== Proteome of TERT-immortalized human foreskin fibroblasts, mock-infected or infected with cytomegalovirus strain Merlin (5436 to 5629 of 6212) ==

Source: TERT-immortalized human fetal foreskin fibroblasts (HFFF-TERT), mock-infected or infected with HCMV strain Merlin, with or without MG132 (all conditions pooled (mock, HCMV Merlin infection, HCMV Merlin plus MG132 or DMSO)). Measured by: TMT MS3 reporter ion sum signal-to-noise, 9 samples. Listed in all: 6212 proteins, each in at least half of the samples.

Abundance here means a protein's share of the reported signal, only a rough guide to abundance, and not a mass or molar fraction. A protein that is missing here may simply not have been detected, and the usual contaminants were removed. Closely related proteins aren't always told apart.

* CLK3 (Dual specificity protein kinase CLK3) [P49761]; 23 ppm
* KANSL2 (KAT8 regulatory NSL complex subunit 2) [Q9H9L4]; 23 ppm
* SPINT1 (Kunitz-type protease inhibitor 1) [O43278]; 23 ppm
* NECTIN3 (Nectin-3) [Q9NQS3]; 23 ppm
* GRPEL2 (GrpE protein homolog 2, mitochondrial) [Q8TAA5]; 23 ppm
* NME3 (Nucleoside diphosphate kinase 3) [Q13232]; 23 ppm
* SF3B4 (Splicing factor 3B subunit 4) [Q15427]; 23 ppm
* USP22 (Ubiquitin carboxyl-terminal hydrolase 22) [Q9UPT9]; 23 ppm
* CENPV (Centromere protein V) [Q7Z7K6]; 23 ppm
* NOP10 (H/ACA ribonucleoprotein complex subunit 3) [Q9NPE3]; 23 ppm
* POLD2 (DNA polymerase delta subunit 2) [P49005]; 23 ppm
* MOCS2 (Molybdopterin synthase catalytic subunit) [O96007]; 23 ppm
* RC3H2 (Roquin-2) [Q9HBD1]; 23 ppm
* FOXP1 (Forkhead box protein P1) [Q9H334]; 23 ppm
* TDP2 (Tyrosyl-DNA phosphodiesterase 2) [O95551]; 23 ppm
* SERPINB7 (Serpin B7) [O75635]; 23 ppm
* MTCL2 (Microtubule cross-linking factor 2) [O94964]; 23 ppm
* US27 (Envelope glycoprotein US27) [F5HDK1] from Human cytomegalovirus; 23 ppm
* GPR176 (G-protein coupled receptor 176) [Q14439]; 23 ppm
* CCNYL1 (Cyclin-Y-like protein 1) [Q8N7R7]; 23 ppm
* RPA3 (Replication protein A 14 kDa subunit) [P35244]; 23 ppm, found in 6 of 9
* RFX5 (DNA-binding protein RFX5) [P48382]; 23 ppm
* CHCHD1 (Small ribosomal subunit protein mS37) [Q96BP2]; 23 ppm
* ICE2 (Little elongation complex subunit 2) [Q659A1]; 23 ppm
* NCAPH2 (Condensin-2 complex subunit H2) [Q6IBW4]; 23 ppm
* RSBN1 (Lysine-specific demethylase 9) [Q5VWQ0]; 23 ppm
* TRIM47 (E3 ubiquitin-protein ligase TRIM47) [Q96LD4]; 23 ppm
* CNST (Consortin) [Q6PJW8]; 23 ppm
* ARFIP2 (Arfaptin-2) [P53365]; 23 ppm
* MOB3A (MOB kinase activator 3A) [Q96BX8]; 23 ppm
* PPP2R5E (Serine/threonine-protein phosphatase 2A 56 kDa regulatory subunit epsilon isoform) [Q16537]; 23 ppm
* DDX60L (Probable ATP-dependent RNA helicase DDX60-like) [Q5H9U9]; 23 ppm
* MED26 (Mediator of RNA polymerase II transcription subunit 26) [O95402]; 23 ppm
* PLSCR4 (Phospholipid scramblase 4) [Q9NRQ2]; 23 ppm
* BLOC1S1 (Biogenesis of lysosome-related organelles complex 1 subunit 1) [P78537]; 23 ppm, found in 6 of 9
* WDR41 (WD repeat-containing protein 41) [Q9HAD4]; 23 ppm
* SLC35F6 (Solute carrier family 35 member F6) [Q8N357]; 23 ppm
* GPN3 (GPN-loop GTPase 3) [Q9UHW5]; 23 ppm
* WDR37 (WD repeat-containing protein 37) [Q9Y2I8]; 22 ppm
* ZGPAT (Zinc finger CCCH-type with G patch domain-containing protein) [Q8N5A5]; 22 ppm
* CENPT (Centromere protein T) [Q96BT3]; 22 ppm
* PNPLA8 (Calcium-independent phospholipase A2-gamma) [Q9NP80]; 22 ppm
* CLEC11A (C-type lectin domain family 11 member A) [Q9Y240]; 22 ppm
* HDAC5 (Histone deacetylase 5) [Q9UQL6]; 22 ppm
* C12orf57 (Protein C10) [Q99622]; 22 ppm
* MLST8 (Target of rapamycin complex subunit LST8) [Q9BVC4]; 22 ppm
* ANKRD52 (Serine/threonine-protein phosphatase 6 regulatory ankyrin repeat subunit C) [Q8NB46]; 22 ppm
* GALK2 (N-acetylgalactosamine kinase) [Q01415]; 22 ppm
* MBLAC2 (Acyl-coenzyme A thioesterase MBLAC2) [Q68D91]; 22 ppm
* ZNF428 (Zinc finger protein 428) [Q96B54]; 22 ppm, found in 6 of 9
* CPNE7 (Copine-7) [Q9UBL6]; 22 ppm
* HINT3 (Adenosine 5'-monophosphoramidase HINT3) [Q9NQE9]; 22 ppm
* VAMP3 (Vesicle-associated membrane protein 3) [Q15836]; 22 ppm, found in 6 of 9
* CDCA5 (Sororin) [Q96FF9]; 22 ppm
* SYVN1 (E3 ubiquitin-protein ligase synoviolin) [Q86TM6]; 22 ppm
* GNB1L (Guanine nucleotide-binding protein subunit beta-like protein 1) [Q9BYB4]; 22 ppm
* HSPA1L (Heat shock 70 kDa protein 1-like) [P34931]; 22 ppm
* FAM83G (Protein FAM83G) [A6ND36]; 22 ppm
* LLPH (Protein LLP homolog) [Q9BRT6]; 22 ppm
* COX17 (Cytochrome c oxidase copper chaperone) [Q14061]; 22 ppm
* HERPUD1 (Homocysteine-responsive endoplasmic reticulum-resident ubiquitin-like domain member 1 protein) [Q15011]; 22 ppm
* NUP37 (Nucleoporin Nup37) [Q8NFH4]; 22 ppm
* ZBTB10 (Zinc finger and BTB domain-containing protein 10) [Q96DT7]; 22 ppm
* TNFAIP1 (BTB/POZ domain-containing adapter for CUL3-mediated RhoA degradation protein 2) [Q13829]; 22 ppm
* PTPN21 (Tyrosine-protein phosphatase non-receptor type 21) [Q16825]; 22 ppm, found in 6 of 9
* MRPL48 (Large ribosomal subunit protein mL48) [Q96GC5]; 22 ppm
* STXBP4 (Syntaxin-binding protein 4) [Q6ZWJ1]; 22 ppm
* ST3GAL1 (CMP-N-acetylneuraminate-beta-galactosamide-alpha-2,3-sialyltransferase 1) [Q11201]; 22 ppm
* SHTN1 (Shootin-1) [A0MZ66]; 22 ppm
* KAT8 (Histone acetyltransferase KAT8) [Q9H7Z6]; 22 ppm
* PLEKHA6 (Pleckstrin homology domain-containing family A member 6) [Q9Y2H5]; 22 ppm, found in 6 of 9
* BNIP3L (BCL2/adenovirus E1B 19 kDa protein-interacting protein 3-like) [O60238]; 22 ppm
* CNNM4 (Metal transporter CNNM4) [Q6P4Q7]; 22 ppm
* CAAP1 (Caspase activity and apoptosis inhibitor 1) [Q9H8G2]; 22 ppm
* TCHP (Trichoplein keratin filament-binding protein) [Q9BT92]; 22 ppm
* TDRP (Testis development-related protein) [Q86YL5]; 22 ppm
* ATXN1L (Ataxin-1-like) [P0C7T5]; 22 ppm
* UBE2E1 (Ubiquitin-conjugating enzyme E2 E1) [P51965]; 22 ppm
* VPS72 (Vacuolar protein sorting-associated protein 72 homolog) [Q15906]; 22 ppm
* ATP9A (Probable phospholipid-transporting ATPase IIA) [O75110]; 22 ppm
* SPIN1 (Spindlin-1) [Q9Y657]; 22 ppm
* PPP6R2 (Serine/threonine-protein phosphatase 6 regulatory subunit 2) [O75170]; 22 ppm
* CXorf38 (Uncharacterized protein CXorf38) [Q8TB03]; 22 ppm
* PSMG4 (Proteasome assembly chaperone 4) [Q5JS54]; 22 ppm, found in 6 of 9
* NT5C3B (7-methylguanosine phosphate-specific 5'-nucleotidase) [Q969T7]; 22 ppm
* GTPBP2 (GTP-binding protein 2) [Q9BX10]; 22 ppm
* NACC1 (Nucleus accumbens-associated protein 1) [Q96RE7]; 22 ppm, found in 6 of 9
* FOXK2 (Forkhead box protein K2) [Q01167]; 22 ppm
* BANP (Protein BANP) [Q8N9N5]; 22 ppm
* SPAG5 (Sperm-associated antigen 5) [Q96R06]; 22 ppm
* PTPN14 (Tyrosine-protein phosphatase non-receptor type 14) [Q15678]; 22 ppm
* BLOC1S3 (Biogenesis of lysosome-related organelles complex 1 subunit 3) [Q6QNY0]; 22 ppm
* H1-1 (Histone H1.1) [Q02539]; 22 ppm
* CXXC1 (CXXC-type zinc finger protein 1) [Q9P0U4]; 22 ppm
* TRIP13 (Pachytene checkpoint protein 2 homolog) [Q15645]; 22 ppm
* AKIRIN2 (Akirin-2) [Q53H80]; 22 ppm
* TMEM205 (Transmembrane protein 205) [Q6UW68]; 22 ppm
* LYSMD3 (LysM and putative peptidoglycan-binding domain-containing protein 3) [Q7Z3D4]; 22 ppm, found in 6 of 9
* RAB35 (Ras-related protein Rab-35) [Q15286]; 22 ppm
* DHFR (Dihydrofolate reductase) [P00374]; 22 ppm
* RBM42 (RNA-binding protein 42) [Q9BTD8]; 21 ppm
* NOL4L (Nucleolar protein 4-like) [Q96MY1]; 21 ppm
* COQ5 (2-methoxy-6-polyprenyl-1,4-benzoquinol methylase, mitochondrial) [Q5HYK3]; 21 ppm, found in 6 of 9
* MFSD10 (Major facilitator superfamily domain-containing protein 10) [Q14728]; 21 ppm
* WRAP53 (Telomerase Cajal body protein 1) [Q9BUR4]; 21 ppm, found in 6 of 9
* GNAO1 (Guanine nucleotide-binding protein G(o) subunit alpha) [P09471]; 21 ppm
* DAXX (Death domain-associated protein 6) [Q9UER7]; 21 ppm
* CMC2 (COX assembly mitochondrial protein 2 homolog) [Q9NRP2]; 21 ppm
* USP18 (Ubl carboxyl-terminal hydrolase 18) [Q9UMW8]; 21 ppm, found in 6 of 9
* ATF7 (Cyclic AMP-dependent transcription factor ATF-7) [P17544]; 21 ppm
* NTMT1 (N-terminal Xaa-Pro-Lys N-methyltransferase 1) [Q9BV86]; 21 ppm
* TCF7L1 (Transcription factor 7-like 1) [Q9HCS4]; 21 ppm
* RBM18 (Probable RNA-binding protein 18) [Q96H35]; 21 ppm, found in 6 of 9
* TEAD1 (Transcriptional enhancer factor TEF-1) [P28347]; 21 ppm, found in 6 of 9
* PTCD1 (Pentatricopeptide repeat-containing protein 1, mitochondrial) [O75127]; 21 ppm
* ARRB2 (Beta-arrestin-2) [P32121]; 21 ppm
* RPS29 (Small ribosomal subunit protein uS14) [P62273]; 21 ppm
* IGFBP3 (Insulin-like growth factor-binding protein 3) [P17936]; 21 ppm, found in 6 of 9
* NFE2L1 (Endoplasmic reticulum membrane sensor NFE2L1) [Q14494]; 21 ppm
* WIPI1 (WD repeat domain phosphoinositide-interacting protein 1) [Q5MNZ9]; 21 ppm
* SNRPE (Small nuclear ribonucleoprotein E) [P62304]; 21 ppm
* TSPYL2 (Testis-specific Y-encoded-like protein 2) [Q9H2G4]; 21 ppm
* ETV6 (Transcription factor ETV6) [P41212]; 21 ppm
* IQSEC2 (IQ motif and SEC7 domain-containing protein 2) [Q5JU85]; 21 ppm
* FITM2 (Acyl-coenzyme A diphosphatase FITM2) [Q8N6M3]; 21 ppm, found in 6 of 9
* TBC1D7 (TBC1 domain family member 7) [Q9P0N9]; 21 ppm
* SIK3 (Serine/threonine-protein kinase SIK3) [Q9Y2K2]; 21 ppm, found in 6 of 9
* DIP2C (Disco-interacting protein 2 homolog C) [Q9Y2E4]; 21 ppm
* PLEKHF2 (Pleckstrin homology domain-containing family F member 2) [Q9H8W4]; 21 ppm
* UBA7 (Ubiquitin-like modifier-activating enzyme 7) [P41226]; 21 ppm
* ZNF516 (Zinc finger protein 516) [Q92618]; 21 ppm
* CPXM2 (Inactive carboxypeptidase-like protein X2) [Q8N436]; 21 ppm
* TYK2 (Non-receptor tyrosine-protein kinase TYK2) [P29597]; 21 ppm
* PDCL (Phosducin-like protein) [Q13371]; 21 ppm
* CGRRF1 (Cell growth regulator with RING finger domain protein 1) [Q99675]; 21 ppm
* PEX6 (Peroxisomal ATPase PEX6) [Q13608]; 21 ppm
* SLBP (Histone RNA hairpin-binding protein) [Q14493]; 21 ppm
* TXNDC11 (Thioredoxin domain-containing protein 11) [Q6PKC3]; 21 ppm
* NSMAF (Protein FAN) [Q92636]; 21 ppm
* TJAP1 (Tight junction-associated protein 1) [Q5JTD0]; 21 ppm
* SRA1 (Steroid receptor RNA activator 1) [Q9HD15]; 21 ppm
* SELENOO (Protein adenylyltransferase SelO, mitochondrial) [Q9BVL4]; 21 ppm
* TUFT1 (Tuftelin) [Q9NNX1]; 21 ppm
* ICMT (Protein-S-isoprenylcysteine O-methyltransferase) [O60725]; 21 ppm
* SPDL1 (Protein Spindly) [Q96EA4]; 21 ppm
* ZNF592 (Zinc finger protein 592) [Q92610]; 21 ppm
* DTNBP1 (Dysbindin) [Q96EV8]; 21 ppm
* UBAC1 (Ubiquitin-associated domain-containing protein 1) [Q9BSL1]; 21 ppm
* NAPB (Beta-soluble NSF attachment protein) [Q9H115]; 21 ppm
* SHROOM2 (Protein Shroom2) [Q13796]; 21 ppm, found in 6 of 9
* RAPGEF1 (Rap guanine nucleotide exchange factor 1) [Q13905]; 21 ppm, found in 6 of 9
* DDX59 (Probable ATP-dependent RNA helicase DDX59) [Q5T1V6]; 21 ppm
* DR1 (Protein Dr1) [Q01658]; 21 ppm
* TLK2 (Serine/threonine-protein kinase tousled-like 2) [Q86UE8]; 21 ppm
* NUP43 (Nucleoporin Nup43) [Q8NFH3]; 21 ppm, found in 6 of 9
* CRIPT (Cysteine-rich PDZ-binding protein) [Q9P021]; 21 ppm, found in 6 of 9
* PFKFB4 (6-phosphofructo-2-kinase/fructose-2,6-bisphosphatase 4) [Q16877]; 21 ppm
* PPP4C (Serine/threonine-protein phosphatase 4 catalytic subunit) [P60510]; 20 ppm
* PDZRN3 (E3 ubiquitin-protein ligase PDZRN3) [Q9UPQ7]; 20 ppm
* NAV3 (Neuron navigator 3) [Q8IVL0]; 20 ppm
* MASTL (Serine/threonine-protein kinase greatwall) [Q96GX5]; 20 ppm
* PPIP5K1 (Inositol hexakisphosphate and diphosphoinositol-pentakisphosphate kinase 1) [Q6PFW1]; 20 ppm
* SNRPF (Small nuclear ribonucleoprotein F) [P62306]; 20 ppm
* PUS7L (Pseudouridylate synthase PUS7L) [Q9H0K6]; 20 ppm
* UBE2W (Ubiquitin-conjugating enzyme E2 W) [Q96B02]; 20 ppm, found in 6 of 9
* HERC3 (Probable E3 ubiquitin-protein ligase HERC3) [Q15034]; 20 ppm
* CMC4 (Cx9C motif-containing protein 4) [P56277]; 20 ppm
* GCA (Grancalcin) [P28676]; 20 ppm
* PLAU (Urokinase-type plasminogen activator) [P00749]; 20 ppm
* CIC (Protein capicua homolog) [Q96RK0]; 20 ppm
* RSPRY1 (RING finger and SPRY domain-containing protein 1) [Q96DX4]; 20 ppm
* TRAFD1 (TRAF-type zinc finger domain-containing protein 1) [O14545]; 20 ppm
* KNL1 (Outer kinetochore KNL1 complex subunit KNL1) [Q8NG31]; 20 ppm
* TRAM1 (Translocating chain-associated membrane protein 1) [Q15629]; 20 ppm, found in 6 of 9
* F8A1 (40-kDa huntingtin-associated protein) [P23610]; 20 ppm, found in 6 of 9
* ZEB2 (Zinc finger E-box-binding homeobox 2) [O60315]; 20 ppm
* ANKRD40 (Ankyrin repeat domain-containing protein 40) [Q6AI12]; 20 ppm
* DAGLB (Diacylglycerol lipase-beta) [Q8NCG7]; 20 ppm
* GEMIN2 (Gem-associated protein 2) [O14893]; 20 ppm
* UL136 (Protein UL136) [F5HF35] from Human cytomegalovirus; 20 ppm
* TXNRD3 (Thioredoxin reductase 3) [Q86VQ6]; 20 ppm
* MRPS18C (Small ribosomal subunit protein bS18m) [Q9Y3D5]; 20 ppm
* BAG4 (BAG family molecular chaperone regulator 4) [O95429]; 20 ppm
* IKBKE (Inhibitor of nuclear factor kappa-B kinase subunit epsilon) [Q14164]; 20 ppm
* AAMDC (Mth938 domain-containing protein) [Q9H7C9]; 20 ppm
* TRIB3 (Tribbles homolog 3) [Q96RU7]; 20 ppm
* RBMX2 (RNA-binding motif protein, X-linked 2) [Q9Y388]; 20 ppm, found in 6 of 9
* ELP5 (Elongator complex protein 5) [Q8TE02]; 20 ppm, found in 6 of 9
* BIRC5 (Baculoviral IAP repeat-containing protein 5) [O15392]; 20 ppm, found in 6 of 9
* RANBP10 (Ran-binding protein 10) [Q6VN20]; 20 ppm
* SERINC1 (Serine incorporator 1) [Q9NRX5]; 20 ppm
* MRPL40 (Large ribosomal subunit protein mL40) [Q9NQ50]; 20 ppm
* POMGNT1 (Protein O-linked-mannose beta-1,2-N-acetylglucosaminyltransferase 1) [Q8WZA1]; 20 ppm
* CEBPD (CCAAT/enhancer-binding protein delta) [P49716]; 20 ppm